IMPACT family member YigZ (yigZ), Escherichia coli [P27862]

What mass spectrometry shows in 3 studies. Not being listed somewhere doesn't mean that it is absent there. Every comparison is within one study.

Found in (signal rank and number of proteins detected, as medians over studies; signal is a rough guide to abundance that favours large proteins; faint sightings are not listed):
cultured cells — #1300 of 2200 (1 study)
cultured cells (Escherichia coli with Escherichia virus T7) — #1700 of 2700 (1 study)

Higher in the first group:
5x rnpA49 amplification vs rnpA49 parent, both at 30 C — Escherichia coli K-12 MG1655 cultures — 1.4x (n=2)
5x rnpA49 amplification vs rnpA49 parent, both at 40 C — Escherichia coli K-12 MG1655 cultures — 1.7x (n=2)